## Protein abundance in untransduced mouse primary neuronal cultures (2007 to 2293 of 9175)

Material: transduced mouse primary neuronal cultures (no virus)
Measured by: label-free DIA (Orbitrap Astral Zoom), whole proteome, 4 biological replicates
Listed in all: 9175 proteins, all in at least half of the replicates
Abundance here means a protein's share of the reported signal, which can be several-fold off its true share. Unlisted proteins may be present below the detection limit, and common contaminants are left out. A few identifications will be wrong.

Gene name	Description	Amount (ppm)
Pcdhgc3		75
Ap3m2	AP-3 complex subunit mu-2	75
Dhcr24	Delta(24)-sterol reductase	74
Rraga	Ras-related GTP-binding protein A	74
Galnt2	Polypeptide N-acetylgalactosaminyltransferase 2	74
Plpbp	Pyridoxal phosphate homeostasis protein	74
Pitpnc1	Cytoplasmic phosphatidylinositol transfer protein 1	74
Ddt	D-dopachrome decarboxylase	74
Itpr1	Inositol 1,4,5-trisphosphate-gated calcium channel ITPR1	74
Lamb2	Laminin subunit beta-2	74
Rap2c	Ras-related protein Rap-2c	74
Dlg2	Disks large homolog 2	74
Mtarc2	Mitochondrial amidoxime reducing component 2	74
Ptk2	Focal adhesion kinase 1	74
Dnajb11	DnaJ homolog subfamily B member 11	74
Il1rapl1	Interleukin-1 receptor accessory protein-like 1	74
Trappc9	Trafficking protein particle complex subunit 9	74
Cc2d1b	Coiled-coil and C2 domain-containing protein 1B	74
Asap2	Arf-GAP with SH3 domain, ANK repeat and PH domain-containing protein 2	73
Zfr	Zinc finger RNA-binding protein	73
Tmem43	Transmembrane protein 43	73
Top3b	DNA topoisomerase 3-beta-1	73
Mycbp2	E3 ubiquitin-protein ligase MYCBP2	73
Dcaf7	DDB1- and CUL4-associated factor 7	73
Adss2	Adenylosuccinate synthetase isozyme 2	73
Sugp2	SURP and G-patch domain-containing protein 2	73
Usp11	Ubiquitin carboxyl-terminal hydrolase 11	73
Hibadh	3-hydroxyisobutyrate dehydrogenase, mitochondrial	73
Slc25a10	Mitochondrial dicarboxylate carrier	73
Tra2a	Transformer-2 protein homolog alpha	73
Septin2	Septin-2	73
Bag6	Large proline-rich protein BAG6	73
Tcea1	Transcription elongation factor A protein 1	73
Pak1	Serine/threonine-protein kinase PAK 1	73
Atg7	Ubiquitin-like modifier-activating enzyme ATG7	73
Clint1	Clathrin interactor 1	73
Ntrk2	BDNF/NT-3 growth factors receptor	73
Appl1	DCC-interacting protein 13-alpha	73
Vps53	Vacuolar protein sorting-associated protein 53 homolog	73
Them4	Acyl-coenzyme A thioesterase THEM4	73
Vps51	Vacuolar protein sorting-associated protein 51 homolog	73
Raly	RNA-binding protein Raly	72
Derpc	Decreased expression in renal and prostate cancer protein	72
Rgs17	Regulator of G-protein signaling 17	72
Supt6h	Transcription elongation factor SPT6	72
Nup214	Nuclear pore complex protein Nup214	72
Pin1	Peptidyl-prolyl cis-trans isomerase NIMA-interacting 1	72
Sh3kbp1	SH3 domain-containing kinase-binding protein 1	72
Vmp1	Vacuole membrane protein 1	72
Spock2	Testican-2	72
Sparcl1	SPARC-like protein 1	72
Dek	Protein DEK	72
Gabrb3	Gamma-aminobutyric acid receptor subunit beta-3	72
Elavl2	ELAV-like protein 2	72
Evl	Ena/VASP-like protein	72
Spast	Spastin	72
Pde1b	Dual specificity calcium/calmodulin-dependent 3',5'-cyclic nucleotide phosphodiesterase 1B	72
Rab9b	Ras-related protein Rab-9B	72
Gpaa1	GPI-anchor transamidase component GPAA1	71
Inpp1	Inositol polyphosphate 1-phosphatase	71
Mrpl44	Large ribosomal subunit protein mL44	71
Rab12	Ras-related protein Rab-12	71
Rbm33	RNA-binding protein 33	71
Plch2	1-phosphatidylinositol 4,5-bisphosphate phosphodiesterase eta-2	71
Micall1	MICAL-like protein 1	71
Psmd4	26S proteasome non-ATPase regulatory subunit 4	71
Fmr1	Fragile X messenger ribonucleoprotein 1	71
Araf	Serine/threonine-protein kinase A-Raf	71
Oxr1	Oxidation resistance protein 1	71
Cdc37l1	Hsp90 co-chaperone Cdc37-like 1	71
Pfkl	ATP-dependent 6-phosphofructokinase, liver type	71
Hip1	Huntingtin-interacting protein 1	71
C2cd2l	Phospholipid transfer protein C2CD2L	71
Ca11	Carbonic anhydrase-related protein 11	70
Ubap2l	Ubiquitin-associated protein 2-like	70
Eif5b	Eukaryotic translation initiation factor 5B	70
Polr2e	DNA-directed RNA polymerases I, II, and III subunit RPABC1	70
Sorbs1	Sorbin and SH3 domain-containing protein 1	70
Ktn1	Kinectin	70
Ap3m1	AP-3 complex subunit mu-1	70
Mrpl40	Large ribosomal subunit protein mL40	70
Washc5	WASH complex subunit 5	70
Mgat4b	Alpha-1,3-mannosyl-glycoprotein 4-beta-N-acetylglucosaminyltransferase B	70
Rbmx	RNA-binding motif protein, X chromosome	70
Lman1	Protein ERGIC-53	70
Ppp2r5b	Serine/threonine-protein phosphatase 2A 56 kDa regulatory subunit beta isoform	70
Mrpl13	Large ribosomal subunit protein uL13m	70
Sec24b		70
Mat2a	S-adenosylmethionine synthase isoform type-2	70
Rbck1	RanBP-type and C3HC4-type zinc finger-containing protein 1	70
Ttc19	Tetratricopeptide repeat protein 19, mitochondrial	70
Akap10	A-kinase anchor protein 10, mitochondrial	69
Elp1	Elongator complex protein 1	69
Ankfy1	Rabankyrin-5	69
Lrba	Lipopolysaccharide-responsive and beige-like anchor protein	69
Rufy2	RUN and FYVE domain-containing protein 2	69
Enoph1	Enolase-phosphatase E1	69
Ebna1bp2	Probable rRNA-processing protein EBP2	69
Hmgb3	High mobility group protein B3	69
Trim46	Tripartite motif-containing protein 46	69
Oxsr1	Serine/threonine-protein kinase OSR1	69
Slc16a7	Monocarboxylate transporter 2	69
Psap	Prosaposin	69
Ociad2	OCIA domain-containing protein 2	69
Dgkq	Diacylglycerol kinase theta	69
Sec61g	Protein transport protein Sec61 subunit gamma	69
Srrm1	Serine/arginine repetitive matrix protein 1	69
Lipe	Hormone-sensitive lipase	69
Sacs	Sacsin	69
Pacsin2	Protein kinase C and casein kinase substrate in neurons protein 2	69
Ric8a	Chaperone Ric-8A	69
Nploc4	Nuclear protein localization protein 4 homolog	69
Smu1	WD40 repeat-containing protein SMU1	69
Maneal	Glycoprotein endo-alpha-1,2-mannosidase-like protein	68
Clcn4	H(+)/Cl(-) exchange transporter 4	68
Mrpl46	Large ribosomal subunit protein mL46	68
Iah1	Isoamyl acetate-hydrolyzing esterase 1 homolog	68
Tnfaip8l1	Tumor necrosis factor alpha-induced protein 8-like protein 1	68
Endog	Endonuclease G, mitochondrial	68
Sar1a	Small COPII coat GTPase SAR1A	68
Apmap	Adipocyte plasma membrane-associated protein	68
Cttnbp2nl	CTTNBP2 N-terminal-like protein	68
Lrig2	Leucine-rich repeats and immunoglobulin-like domains protein 2	68
Rpl37	Large ribosomal subunit protein eL37	68
Tcof1	Treacle protein	68
Pabpn1	Polyadenylate-binding protein 2	68
Atp1b2	Sodium/potassium-transporting ATPase subunit beta-2	68
Fhip2a	FHF complex subunit HOOK interacting protein 2A	68
Arl2	ADP-ribosylation factor-like protein 2	68
Vps26a	Vacuolar protein sorting-associated protein 26A	68
Pdpr	Pyruvate dehydrogenase phosphatase regulatory subunit, mitochondrial	68
Cdc37	Hsp90 co-chaperone Cdc37	68
Ccdc22	Coiled-coil domain-containing protein 22	67
Nisch	Nischarin	67
Xpo7	Exportin-7	67
Romo1	Reactive oxygen species modulator 1	67
Synpo	Synaptopodin	67
Sf3a1	Splicing factor 3A subunit 1	67
Anxa2	Annexin A2	67
Pick1	PRKCA-binding protein	67
Wdr48	WD repeat-containing protein 48	67
Prkar1a	cAMP-dependent protein kinase type I-alpha regulatory subunit	67
Ddx50	ATP-dependent RNA helicase DDX50	67
Dnm2	Dynamin-2	67
Sirt2	NAD-dependent protein deacetylase sirtuin-2	67
Lta4h	Leukotriene A-4 hydrolase	67
Rabggta	Geranylgeranyl transferase type-2 subunit alpha	67
Ubtf	Nucleolar transcription factor 1	67
Pom121	Nuclear envelope pore membrane protein POM 121	67
Trappc10	Trafficking protein particle complex subunit 10	67
Nae1	NEDD8-activating enzyme E1 regulatory subunit	67
Trappc4	Trafficking protein particle complex subunit 4	67
Aifm1	Apoptosis-inducing factor 1, mitochondrial	67
Ndufb7	NADH dehydrogenase [ubiquinone] 1 beta subcomplex subunit 7	67
Strbp	Spermatid perinuclear RNA-binding protein	67
Gmds	GDP-mannose 4,6 dehydratase	67
Rabep1	Rab GTPase-binding effector protein 1	66
Mlec	Malectin	66
Spock3	Testican-3	66
Eps8	Epidermal growth factor receptor kinase substrate 8	66
Atp6v1f	V-type proton ATPase subunit F	66
Snx2	Sorting nexin-2	66
Fsd1l	FSD1-like protein	66
Ccdc127	Coiled-coil domain-containing protein 127	66
Magi1	Membrane-associated guanylate kinase, WW and PDZ domain-containing protein 1	66
U2af1l4	Splicing factor U2AF 26 kDa subunit	66
Ergic3	Endoplasmic reticulum-Golgi intermediate compartment protein 3	66
Dnajb2	DnaJ homolog subfamily B member 2	66
Prepl	Prolyl endopeptidase-like	66
Trim32	E3 ubiquitin-protein ligase TRIM32	66
Rtn4rl2	Reticulon-4 receptor-like 2	66
Lman2l	VIP36-like protein	66
Rab2b	Ras-related protein Rab-2B	66
Ptcd3	Small ribosomal subunit protein mS39	66
Gde1	Glycerophosphodiester phosphodiesterase 1	66
Ssh2	Protein phosphatase Slingshot homolog 2	66
Hsd17b8	(3R)-3-hydroxyacyl-CoA dehydrogenase	65
Skt	Sickle tail protein	65
Sdf2	Stromal cell-derived factor 2	65
Ppp1r10	Serine/threonine-protein phosphatase 1 regulatory subunit 10	65
Herc2	E3 ubiquitin-protein ligase HERC2	65
Ryr2	Ryanodine receptor 2	65
Dhrs4	Dehydrogenase/reductase SDR family member 4	65
Coro2b	Coronin-2B	65
D17h6s53e	Uncharacterized protein C6orf47 homolog	65
Madd	MAP kinase-activating death domain protein	65
Hdlbp	Vigilin	65
Prpsap1	Phosphoribosyl pyrophosphate synthase-associated protein 1	65
Comt	Catechol O-methyltransferase	65
Slc6a6	Sodium- and chloride-dependent taurine transporter	65
Myl6	Myosin light polypeptide 6	65
Mrps22	Small ribosomal subunit protein mS22	65
Fth1	Ferritin heavy chain	65
Rapgef1		65
Klhl3	Kelch-like protein 3	65
Rps12	Small ribosomal subunit protein eS12	65
Ipo11	Importin-11	65
Cdk5rap3	CDK5 regulatory subunit-associated protein 3	65
Dap3	Small ribosomal subunit protein mS29	65
Strn3	Striatin-3	64
Tmem167a	Protein kish-A	64
mt-Nd2	NADH-ubiquinone oxidoreductase chain 2	64
Nedd4l	E3 ubiquitin-protein ligase NEDD4-like	64
Aco1	Cytoplasmic aconitate hydratase	64
Timmdc1	Complex I assembly factor TIMMDC1, mitochondrial	64
Ndufs6	NADH dehydrogenase [ubiquinone] iron-sulfur protein 6, mitochondrial	64
Get4	Golgi to ER traffic protein 4 homolog	64
Nif3l1	NIF3-like protein 1	64
Tspan6	Tetraspanin-6	64
Dip2c		64
Cdc42bpa	Serine/threonine-protein kinase MRCK alpha	64
Kdm1a	Lysine-specific histone demethylase 1A	64
Ebp	3-beta-hydroxysteroid-Delta(8),Delta(7)-isomerase	64
Kifap3	Kinesin-associated protein 3	64
Trp53i11	Tumor protein p53-inducible protein 11	64
Pabpc4		64
Aldh9a1	4-trimethylaminobutyraldehyde dehydrogenase	64
Larp1	La-related protein 1	64
Lrpap1	Alpha-2-macroglobulin receptor-associated protein	64
Rbm15b	Putative RNA-binding protein 15B	64
Tom1l2	TOM1-like protein 2	64
Cdc42bpb	Serine/threonine-protein kinase MRCK beta	64
Nme7	Nucleoside diphosphate kinase homolog 7	64
Grin1	Glutamate receptor ionotropic, NMDA 1	64
Mest	Mesoderm-specific transcript protein	64
Igbp1b	Immunoglobulin-binding protein 1b	64
Smc3	Structural maintenance of chromosomes protein 3	64
Dock3	Dedicator of cytokinesis protein 3	64
Elavl4	ELAV-like protein 4	64
Nyap1	Neuronal tyrosine-phosphorylated phosphoinositide-3-kinase adapter 1	64
Ikbkg	NF-kappa-B essential modulator	64
Bcas2	Pre-mRNA-splicing factor SPF27	63
Slc6a11	Sodium- and chloride-dependent GABA transporter 3	63
Rps27l	Small ribosomal subunit protein eS27-like	63
Ppt1	Palmitoyl-protein thioesterase 1	63
Tars1	Threonine--tRNA ligase 1, cytoplasmic	63
Lrsam1	E3 ubiquitin-protein ligase LRSAM1	63
Ap1s1	AP-1 complex subunit sigma-1A	63
Mdga2	MAM domain-containing glycosylphosphatidylinositol anchor protein 2	63
Gnl1	Guanine nucleotide-binding protein-like 1	63
Smyd5	Protein-lysine N-trimethyltransferase SMYD5	63
Ahcyl2	Putative adenosylhomocysteinase 3	63
Smap2	Stromal membrane-associated protein 2	63
Fbxw9		63
Ik	Protein Red	63
Ilkap	Integrin-linked kinase-associated serine/threonine phosphatase 2C	63
Rdh13	Retinol dehydrogenase 13	63
Ash2l	Set1/Ash2 histone methyltransferase complex subunit ASH2	63
Diras1	GTP-binding protein Di-Ras1	63
Upf1	Regulator of nonsense transcripts 1	63
Sec11c	Signal peptidase complex catalytic subunit SEC11C	63
Mfn2	Mitofusin-2	63
Prpf40a	Pre-mRNA-processing factor 40 homolog A	63
Ndc1	Nucleoporin NDC1	62
Mark2	Serine/threonine-protein kinase MARK2	62
Fgd1	FYVE, RhoGEF and PH domain-containing protein 1	62
Ppil4	Peptidyl-prolyl cis-trans isomerase-like 4	62
Pum2	Pumilio homolog 2	62
Spock1	Testican-1	62
Mrpl22	Large ribosomal subunit protein uL22m	62
Sf3b4	Splicing factor 3B subunit 4	62
Man2a2	Alpha-mannosidase 2x	62
Prkcg	Protein kinase C gamma type	62
Exoc5	Exocyst complex component 5	62
Cdk20	Cyclin-dependent kinase 20	62
Cnih2	Protein cornichon homolog 2	62
Wdr6	tRNA (34-2'-O)-methyltransferase regulator WDR6	62
Abhd10	Palmitoyl-protein thioesterase ABHD10, mitochondrial	62
Mccc1	Methylcrotonoyl-CoA carboxylase subunit alpha, mitochondrial	62
Pepd	Xaa-Pro dipeptidase	62
Slc1a1	Excitatory amino acid transporter 3	62
Pxdn	Peroxidasin homolog	62
Fbxo42	F-box only protein 42	62
Dip2b	Disco-interacting protein 2 homolog B	62
Agpat4	1-acyl-sn-glycerol-3-phosphate acyltransferase delta	62
Dvl3	Segment polarity protein dishevelled homolog DVL-3	62
Mrpl49	Large ribosomal subunit protein mL49	62
Amer2	APC membrane recruitment protein 2	62
Pdf	Peptide deformylase, mitochondrial	62
Rab11fip2	Rab11 family-interacting protein 2	62
Rasa2	Ras GTPase-activating protein 2	62
Pip5k1c	Phosphatidylinositol 4-phosphate 5-kinase type-1 gamma	62
B630019K06Rik	Uncharacterized protein	62
Lss	Lanosterol synthase	62
Pdk3	[Pyruvate dehydrogenase (acetyl-transferring)] kinase isozyme 3, mitochondrial	62
Wdfy3	WD repeat and FYVE domain-containing protein 3	62
Dhodh	Dihydroorotate dehydrogenase (quinone), mitochondrial	62